**tuaF Teichuronic acid biosynthesis protein TuaF in Bacillus subtilis [O32269]**

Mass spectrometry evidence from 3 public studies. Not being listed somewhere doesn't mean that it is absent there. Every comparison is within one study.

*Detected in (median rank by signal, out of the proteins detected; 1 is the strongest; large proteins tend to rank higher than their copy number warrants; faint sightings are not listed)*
spores  #910 of 1500 (2 studies, 780 to 1000)

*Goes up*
20 h vs 8 h of biofilm growth [pellicle biofilm of Bacillus subtilis NCIB 3610]: 6.8x (n=3)
32 h vs 8 h of biofilm growth [pellicle biofilm of Bacillus subtilis NCIB 3610]: 35x (n=3)